**Danio rerio Protein unc-45 homolog B (unc45b)**

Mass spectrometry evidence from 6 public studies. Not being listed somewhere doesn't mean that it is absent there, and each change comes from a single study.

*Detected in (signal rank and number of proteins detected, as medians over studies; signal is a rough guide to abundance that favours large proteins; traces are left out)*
- ventricle | #400 of 5000 (1 study)
- atrium | #550 of 5300 (1 study)
- larval trunk | #710 of 5700 (1 study)
- embryo | #1300 of 7700 (1 study)
- larva | #1100 of 3700 (2 studies, 800 to 1500)
- heart | #820 of 1200 (1 study)